## Drosophila melanogaster Su(var)2-10 (Suppressor of variegation 2-10, isoform I)

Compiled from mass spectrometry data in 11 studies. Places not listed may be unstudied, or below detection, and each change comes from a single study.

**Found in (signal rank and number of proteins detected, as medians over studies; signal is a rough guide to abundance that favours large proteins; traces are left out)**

S2R+ cells — #2400 of 4200 (1 study)
head — #3300 of 5800 (2 studies, 3000 to 3600)
testis — #3800 of 5700 (1 study)

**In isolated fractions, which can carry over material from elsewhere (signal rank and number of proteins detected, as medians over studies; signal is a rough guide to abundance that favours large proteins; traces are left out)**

embryo, nuclear matrix — #300 of 1300 (1 study)
embryo, nucleus — #550 of 3600 (1 study)
Kc167 cells, nucleus — #610 of 3600 (1 study)

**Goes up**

P. entomophila infection (16 h) vs uninfected, in dissected guts of adult male Drosophila melanogaster: quantified only in male 16 h infected (n=5)

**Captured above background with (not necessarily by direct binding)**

GFP-Aub pull-down vs GFP alone, in anti-GFP pull-downs from 0-2 h Drosophila melanogaster embryos expressing cytoplasmic GFP: 4.8x (n=4)
detour:GFP pull-down vs GFP alone, in anti-GFP pull-downs from Drosophila S2 cells vs anti-GFP pull-downs from Drosophila S2 cells expressing GFP: quantified only in detour:GFP (n=3)

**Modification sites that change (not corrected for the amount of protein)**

K470 SUMOylation (diGly remnant on lysine) (Q8IGK3): 6xHis-SUMO-TR pull-down vs wild-type control pull-down, in ovaries of adult Drosophila melanogaster, Ni-affinity purified and K-GG enriched: quantified only in His-SUMO (n=3)
K490 SUMOylation (diGly remnant on lysine) (Q8IGK3): 6xHis-SUMO-TR pull-down vs wild-type control pull-down, in ovaries of adult Drosophila melanogaster, Ni-affinity purified and K-GG enriched: quantified only in His-SUMO (n=3)